== Equus caballus ARMC1 Armadillo repeat-containing protein 1 ==

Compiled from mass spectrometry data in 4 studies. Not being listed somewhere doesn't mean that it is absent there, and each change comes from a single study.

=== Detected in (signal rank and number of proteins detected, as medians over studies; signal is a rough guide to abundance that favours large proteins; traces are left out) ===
right ventricle | rank 1500 of 4600 (1 study)
left ventricle | rank 1600 of 3600 (2 studies, 1500 to 1700)
left atrium | rank 1700 of 3100 (3 studies, 770 to 1900)
common digital extensor tendon | rank 1900 of 3800 (1 study)
right atrium | rank 2000 of 3900 (2 studies)
superficial digital flexor tendon | rank 2400 of 4600 (1 study)
deep digital flexor tendon | rank 2300 of 3900 (1 study)